# N-Stearoylserine

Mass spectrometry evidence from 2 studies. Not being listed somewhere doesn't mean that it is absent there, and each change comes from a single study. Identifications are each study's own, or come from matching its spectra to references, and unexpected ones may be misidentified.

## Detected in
* blood plasma (Homo sapiens): 1 study
* blood serum (Homo sapiens): 1 study
* blood serum (Homo sapiens with Plasmodium falciparum): 1 study
* hippocampus (Rattus norvegicus): 1 study

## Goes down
* serum of children | Plasmodium falciparum malaria vs before infection | 1.8-fold (n=99)